## Plasma anionic metabolites in aged versus young C57BL/6 mice

Plasma from C57BL/6 mice older than 100 weeks was compared with plasma from young mice aged 7 to 16 weeks. Organic acids and other anions were quantified by capillary electrophoresis time-of-flight mass spectrometry.

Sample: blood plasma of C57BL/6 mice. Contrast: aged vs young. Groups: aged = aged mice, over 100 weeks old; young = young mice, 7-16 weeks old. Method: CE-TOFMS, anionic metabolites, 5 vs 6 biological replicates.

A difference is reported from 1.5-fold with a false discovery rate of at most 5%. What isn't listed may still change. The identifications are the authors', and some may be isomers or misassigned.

Of 55 compounds compared, 2 were higher and 4 lower in “aged” than in “young”.

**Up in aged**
Cholic acid: 2.9-fold, q=0.04; Itaconic acid: 2.9-fold, q=0.04.

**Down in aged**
Indoxyl sulfate: 3.3-fold, q=0.03; Ribulose 5-phosphate: 3-fold, q=0.007; Fumaric acid: 2.1-fold, q=0.04; Homovanillic acid: 1.8-fold, q=0.007.

Itaconate, an immunometabolite produced by inflammatory macrophages, and the bile acid cholic acid are higher in old mice. The microbial-derived uremic solute indoxyl sulfate is lower. Several of these compounds depend on the gut microbiota, which itself shifts with age.